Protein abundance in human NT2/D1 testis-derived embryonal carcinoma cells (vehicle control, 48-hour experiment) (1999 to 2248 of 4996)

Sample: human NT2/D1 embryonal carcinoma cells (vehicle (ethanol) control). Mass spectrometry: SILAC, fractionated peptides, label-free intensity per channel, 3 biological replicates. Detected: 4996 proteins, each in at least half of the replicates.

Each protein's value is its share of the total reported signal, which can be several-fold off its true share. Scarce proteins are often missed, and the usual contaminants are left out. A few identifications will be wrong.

Activating transcription factor 7-interacting protein 1 (ATF7IP): 36 ppm; DnaJ homolog subfamily C member 11 (DNAJC11): 36 ppm; Bromodomain-containing protein 3 (BRD3): 36 ppm; Transcriptional regulator QRICH1 (QRICH1): 36 ppm; Suppressor of SWI4 1 homolog (PPAN): 36 ppm; POTE ankyrin domain family member A (POTEA): 36 ppm; Kinesin-like protein KIF22 (KIF22): 36 ppm; Glutamate--cysteine ligase regulatory subunit (GCLM): 36 ppm; Nucleolysin TIAR (TIAL1): 36 ppm; Transmembrane emp24 domain-containing protein 2 (TMED2): 36 ppm; Dynein light chain Tctex-type 1 (DYNLT1): 36 ppm; N-terminal Xaa-Pro-Lys N-methyltransferase 1 (NTMT1): 36 ppm; Exosome complex component RRP4 (EXOSC2): 36 ppm; Exosome complex component MTR3 (EXOSC6): 36 ppm.
ADP/ATP translocase 1 (SLC25A4): 36 ppm; DNA-directed RNA polymerase I subunit RPA2 (POLR1B): 36 ppm; Deaminated glutathione amidase (NIT1): 36 ppm; Cilia- and flagella-associated protein 20 (CFAP20): 36 ppm; E3 ubiquitin-protein ligase synoviolin (SYVN1): 36 ppm; Protein AATF (AATF): 36 ppm; Protein transport protein Sec23A (SEC23A): 36 ppm; Calcineurin B homologous protein 1 (CHP1): 36 ppm; Rho guanine nucleotide exchange factor 7 (ARHGEF7): 35 ppm; Cytochrome b5 (CYB5A): 35 ppm; Deoxyribose-phosphate aldolase (DERA): 35 ppm; Ribulose-phosphate 3-epimerase (RPE): 35 ppm; Serine/threonine-protein phosphatase 6 catalytic subunit (PPP6C): 35 ppm; Tropomyosin beta chain (TPM2): 35 ppm.
Origin recognition complex subunit 2 (ORC2): 35 ppm; Polynucleotide 5'-hydroxyl-kinase NOL9 (NOL9): 35 ppm; Zinc finger CCCH domain-containing protein 14 (ZC3H14): 35 ppm; Epidermal growth factor receptor substrate 15 (EPS15): 35 ppm; BEN domain-containing protein 3 (BEND3): 35 ppm; Protein BRICK1 (BRK1): 35 ppm; RNA-binding protein 28 (RBM28): 35 ppm; Probable ATP-dependent RNA helicase DDX20 (DDX20): 35 ppm; SAFB-like transcription modulator (SLTM): 35 ppm; Extended synaptotagmin-2 (ESYT2): 35 ppm; Elongator complex protein 3 (ELP3): 35 ppm; RNA-binding protein NOB1 (NOB1): 35 ppm; Protein FAM98A (FAM98A): 35 ppm; DDB1- and CUL4-associated factor 13 (DCAF13): 35 ppm.
A-kinase anchor protein 8 (AKAP8): 35 ppm; Phosphomevalonate kinase (PMVK): 35 ppm; Oxysterol-binding protein-related protein 9 (OSBPL9): 35 ppm; Pre-mRNA 3'-end-processing factor FIP1 (FIP1L1): 35 ppm; Ubiquitin-conjugating enzyme E2 Q1 (UBE2Q1): 35 ppm; Heme oxygenase 2 (HMOX2): 35 ppm; Guanine nucleotide-exchange factor SEC12 (PREB): 35 ppm; Exosome complex component RRP41 (EXOSC4): 35 ppm; ADP-ribosylation factor-like protein 6-interacting protein 4 (ARL6IP4): 35 ppm; Glutathione S-transferase LANCL1 (LANCL1): 35 ppm; Telomerase RNA component interacting RNase (TRIR): 34 ppm; COP9 signalosome complex subunit 7b (COPS7B): 34 ppm; Peroxiredoxin-like 2A (PRXL2A): 34 ppm; ER membrane protein complex subunit 2 (EMC2): 34 ppm.
Transformation/transcription domain-associated protein (TRRAP): 34 ppm; m7GpppX diphosphatase (DCPS): 34 ppm; Nucleoredoxin (NXN): 34 ppm; L-aminoadipate-semialdehyde dehydrogenase-phosphopantetheinyl transferase (AASDHPPT): 34 ppm; Huntingtin-interacting protein 1 (HIP1): 34 ppm; Isoaspartyl peptidase/L-asparaginase (ASRGL1): 34 ppm; E3 ubiquitin-protein ligase RBX1 (RBX1): 34 ppm; Peripheral plasma membrane protein CASK (CASK): 34 ppm; L-xylulose reductase (DCXR): 34 ppm; Nucleoporin NUP35 (NUP35): 34 ppm; V-type proton ATPase subunit G 1 (ATP6V1G1): 34 ppm; FAD synthase (FLAD1): 34 ppm; Polypyrimidine tract-binding protein 2 (PTBP2): 33 ppm; Poly(A)-specific ribonuclease PARN (PARN): 33 ppm.
Pre-mRNA-splicing factor SYF1 (XAB2): 33 ppm; Endophilin-B1 (SH3GLB1): 33 ppm; Mitochondrial protein C2orf69 (C2orf69): 33 ppm, found in 2 of 3; Tumor susceptibility gene 101 protein (TSG101): 33 ppm; 60S ribosome subunit biogenesis protein NIP7 homolog (NIP7): 33 ppm; Plasma membrane calcium-transporting ATPase 1 (ATP2B1): 33 ppm; Nucleolar protein 10 (NOL10): 33 ppm; Probable E3 ubiquitin-protein ligase IRF2BPL (IRF2BPL): 33 ppm; Kinesin-like protein KIF11 (KIF11): 33 ppm; Transcription initiation factor IIB (GTF2B): 33 ppm; Negative elongation factor E (NELFE): 33 ppm; CGG triplet repeat-binding protein 1 (CGGBP1): 33 ppm; Kinesin-like protein KIF23 (KIF23): 33 ppm; Dual specificity mitogen-activated protein kinase kinase 1 (MAP2K1): 33 ppm.
Centrosomal protein of 170 kDa (CEP170): 33 ppm; Nicastrin (NCSTN): 33 ppm; Adhesion G protein-coupled receptor L2 (ADGRL2): 33 ppm; PDZ domain-containing protein 11 (PDZD11): 33 ppm; Tyrosine-protein kinase Lyn (LYN): 33 ppm; Cytosolic acyl coenzyme A thioester hydrolase (ACOT7): 33 ppm; Pre-mRNA-splicing factor ATP-dependent RNA helicase DHX16 (DHX16): 33 ppm; CD2 antigen cytoplasmic tail-binding protein 2 (CD2BP2): 33 ppm; AT-rich interactive domain-containing protein 3A (ARID3A): 33 ppm; Procathepsin L (CTSL): 33 ppm; Citron Rho-interacting kinase (CIT): 33 ppm; Protein misato homolog 1 (MSTO1): 33 ppm; Coiled-coil domain-containing protein 12 (CCDC12): 33 ppm; Caspase-3 (CASP3): 33 ppm.
Negative elongation factor B (NELFB): 33 ppm; Pyridoxal phosphate homeostasis protein (PLPBP): 33 ppm; Cysteine protease ATG4B (ATG4B): 33 ppm; Heme-binding protein 1 (HEBP1): 33 ppm; tRNA (guanine-N(7)-)-methyltransferase (METTL1): 33 ppm; Transcription intermediary factor 1-alpha (TRIM24): 33 ppm; WD repeat-containing protein 48 (WDR48): 33 ppm; Low-density lipoprotein receptor (LDLR): 33 ppm; Ubiquitin-like modifier-activating enzyme 5 (UBA5): 33 ppm; NADH-cytochrome b5 reductase 2 (CYB5R2): 32 ppm; Ribosome biogenesis protein NSA2 homolog (NSA2): 32 ppm; Pachytene checkpoint protein 2 homolog (TRIP13): 32 ppm; Coiled-coil domain-containing protein 66 (CCDC66): 32 ppm; Core-binding factor subunit beta (CBFB): 32 ppm.
DCN1-like protein 1 (DCUN1D1): 32 ppm; Pseudouridylate synthase 1 homolog (PUS1): 32 ppm; TIP41-like protein (TIPRL): 32 ppm; Eukaryotic translation elongation factor 1 epsilon-1 (EEF1E1): 32 ppm; Pre-mRNA-splicing factor ATP-dependent RNA helicase PRP16 (DHX38): 32 ppm; ADP-dependent glucokinase (ADPGK): 32 ppm; Retinol dehydrogenase 11 (RDH11): 32 ppm; Microtubule-associated protein 1 light chain 3 beta (MAP1LC3B/MAP1LC3B2): 32 ppm; Zinc finger RNA-binding protein (ZFR): 32 ppm; Influenza virus NS1A-binding protein (IVNS1ABP): 32 ppm; Signal peptidase complex catalytic subunit SEC11A (SEC11A): 32 ppm; CCR4-NOT transcription complex subunit 3 (CNOT3): 32 ppm; NADH dehydrogenase [ubiquinone] 1 beta subcomplex subunit 4 (NDUFB4): 32 ppm; Protein transport protein Sec16A (SEC16A): 32 ppm.
Protein NDRG2 (NDRG2): 32 ppm; Exosome complex component RRP45 (EXOSC9): 32 ppm; MOB-like protein phocein (MOB4): 32 ppm; DNA ligase 1 (LIG1): 32 ppm; RAB7A-interacting MON1-CCZ1 complex subunit 1 (RIMOC1): 32 ppm; Negative elongation factor A (NELFA): 32 ppm; Glucose-induced degradation protein 8 homolog (GID8): 32 ppm; Choline-phosphate cytidylyltransferase B (PCYT1B): 32 ppm; cAMP-dependent protein kinase type II-beta regulatory subunit (PRKAR2B): 32 ppm; Protein canopy homolog 4 (CNPY4): 32 ppm; Butyrophilin subfamily 2 member A1 (BTN2A1): 31 ppm; Neuron navigator 2 (NAV2): 31 ppm; Membrane-bound acylglycerophosphatidylinositol O-acyltransferase MBOAT7 (MBOAT7): 31 ppm; mRNA-decapping enzyme 1B (DCP1B): 31 ppm.
RING1 and YY1-binding protein (RYBP): 31 ppm; La-related protein 4 (LARP4): 31 ppm; Probable ATP-dependent RNA helicase DDX56 (DDX56): 31 ppm; Small glutamine-rich tetratricopeptide repeat-containing protein beta (SGTB): 31 ppm; U6 snRNA-associated Sm-like protein LSm1 (LSM1): 31 ppm; Serine/threonine-protein kinase BRSK1 (BRSK1/SMIM8/SNX10): 31 ppm; Inverted formin-2 (INF2): 31 ppm; Alpha-galactosidase A (GLA): 31 ppm; Solute carrier family 13 member 2 (SLC13A2): 31 ppm; Transforming acidic coiled-coil-containing protein 3 (TACC3): 31 ppm; Ubiquitin carboxyl-terminal hydrolase 15 (USP15): 31 ppm; Zinc finger protein 281 (ZNF281): 31 ppm; Mannose-1-phosphate guanylyltransferase catalytic subunit beta (GMPPB): 31 ppm; General transcription factor 3C polypeptide 5 (GTF3C5): 31 ppm.
C2 domain-containing protein 5 (C2CD5): 31 ppm; ATPase family AAA domain-containing protein 3A (ATAD3A): 31 ppm; Band 4.1-like protein 5 (EPB41L5): 31 ppm; Large ribosomal subunit protein mL64 (GADD45GIP1): 31 ppm; Queuine tRNA-ribosyltransferase catalytic subunit 1 (QTRT1): 31 ppm; ATP-dependent RNA helicase DDX50 (DDX50): 31 ppm; Zinc finger protein 695 (ZNF695/OPN1MW): 31 ppm; Myocardin-related transcription factor B (MRTFB): 31 ppm; Kinetochore-associated protein 1 (KNTC1): 31 ppm; Polymerase delta-interacting protein 2 (POLDIP2): 31 ppm; Phosphomannomutase 2 (PMM2): 31 ppm; Breast cancer anti-estrogen resistance protein 1 (BCAR1): 31 ppm; Cartilage oligomeric matrix protein (COMP): 31 ppm; Translation initiation factor eIF2 assembly protein (CDC123): 30 ppm.
REST corepressor 2 (RCOR2): 30 ppm; Ubiquitin-fold modifier 1 (UFM1): 30 ppm; Liprin-alpha-1 (PPFIA1): 30 ppm; Semaphorin-6A (SEMA6A): 30 ppm; Arfaptin-2 (ARFIP2): 30 ppm; Protein PRR14L (PRR14L): 30 ppm; Ribonucleases P/MRP protein subunit POP1 (POP1): 30 ppm; WASH complex subunit 2A (WASHC2A): 30 ppm; RNA 3'-terminal phosphate cyclase (RTCA): 30 ppm; Cathepsin L2 (CTSV): 30 ppm; Integrator complex assembly factor BRAT1 (BRAT1): 30 ppm; Protein Shroom2 (SHROOM2): 30 ppm; Ras-related protein Rab-5A (RAB5A): 30 ppm; Zinc finger C3HC-type protein 1 (ZC3HC1): 30 ppm.
Integral membrane protein 2B (ITM2B): 30 ppm; AP-3 complex subunit mu-1 (AP3M1): 30 ppm; Replication factor C subunit 3 (RFC3): 30 ppm; Superkiller complex protein 3 (SKIC3): 30 ppm; U3 small nucleolar RNA-associated protein 4 homolog (UTP4): 30 ppm; Probable ATP-dependent RNA helicase DDX41 (DDX41): 30 ppm; NAD-dependent protein deacetylase sirtuin-1 (SIRT1): 29 ppm; RNA-binding protein 34 (RBM34): 29 ppm; ATP synthase F(0) complex subunit k, mitochondrial (ATP5MK): 29 ppm; Cathepsin B (CTSB): 29 ppm; U6 snRNA-associated Sm-like protein LSm7 (LSM7): 29 ppm; Diacylglycerol kinase iota (DGKI): 29 ppm; Lysosome-associated membrane glycoprotein 2 (LAMP2): 29 ppm; Choline/ethanolamine transporter FLVCR1 (FLVCR1): 29 ppm.
LEM domain-containing protein 2 (LEMD2): 29 ppm; Translocon-associated protein subunit alpha (SSR1): 29 ppm; Translation initiation factor eIF2B subunit epsilon (EIF2B5): 29 ppm; Unconventional myosin-VI (MYO6): 29 ppm; Cyclin-G-associated kinase (GAK): 29 ppm; G antigen 3 (GAGE3): 29 ppm; Vacuolar protein sorting-associated protein 4B (VPS4B): 29 ppm; Diacylglycerol lipase-beta (DAGLB): 29 ppm; NADH dehydrogenase [ubiquinone] iron-sulfur protein 5 (NDUFS5): 29 ppm; Transcriptional regulator ATRX (ATRX): 29 ppm; Ribosome biogenesis protein BMS1 homolog (BMS1): 29 ppm; Endoplasmic reticulum transmembrane helix translocase (ATP13A1): 29 ppm; Lipoma-preferred partner (LPP): 29 ppm; Quinone oxidoreductase PIG3 (TP53I3): 29 ppm.
Ubiquitin-protein ligase E3C (UBE3C): 29 ppm; Epsin-1 (EPN1): 29 ppm; Ubiquilin-2 (UBQLN2): 29 ppm; RNA polymerase-associated protein CTR9 homolog (CTR9): 29 ppm; Glomulin (GLMN): 29 ppm; Ribosome production factor 2 homolog (RPF2): 29 ppm; Vesicle-associated membrane protein 3 (VAMP3): 29 ppm; Transmembrane emp24 domain-containing protein 4 (TMED4): 29 ppm; Synapse-associated protein 1 (SYAP1): 29 ppm; Ribosomal protein eS27-like (RPS27L): 29 ppm; Beta-centractin (ACTR1B): 29 ppm; HBS1-like protein (HBS1L): 29 ppm; Ras suppressor protein 1 (RSU1): 29 ppm; Nesprin-2 (SYNE2): 29 ppm.
Interferon regulatory factor 2-binding protein 1 (IRF2BP1): 29 ppm; Zinc finger protein 75D (ZNF75D/AJAP1): 29 ppm; PIH1 domain-containing protein 1 (PIH1D1): 29 ppm; Ankyrin repeat and LEM domain-containing protein 2 (ANKLE2): 29 ppm; Kynurenine--oxoglutarate transaminase 1 (KYAT1): 28 ppm; Guanylate kinase (GUK1): 28 ppm; E3 ubiquitin-protein ligase RBBP6 (RBBP6): 28 ppm; Endoplasmic reticulum-Golgi intermediate compartment protein 1 (ERGIC1): 28 ppm; Omega-amidase NIT2 (NIT2): 28 ppm; Isochorismatase domain-containing protein 1 (ISOC1): 28 ppm; Rho-related GTP-binding protein RhoG (RHOG): 28 ppm; Cilia- and flagella-associated protein 298 (CFAP298): 28 ppm; RNA binding protein fox-1 homolog 2 (RBFOX2): 28 ppm; HCLS1-binding protein 3 (HS1BP3): 28 ppm.
Transportin-2 (TNPO2): 28 ppm; Survival motor neuron protein (SMN1): 28 ppm; Proteasome assembly chaperone 1 (PSMG1): 28 ppm; Amyloid beta precursor like protein 2 (APLP2): 28 ppm; Testin (TES): 28 ppm; Calcium-binding protein 39 (CAB39): 28 ppm; RISC-loading complex subunit TARBP2 (TARBP2): 28 ppm; Olfactory receptor 1L3 (OR1L3): 28 ppm; Methylsterol monooxygenase 1 (MSMO1): 28 ppm; PSME3-interacting protein (PSME3IP1): 28 ppm; Cyclin-dependent kinase 18 (CDK18): 28 ppm; ADP-ribosylation factor GTPase-activating protein 2 (ARFGAP2): 28 ppm.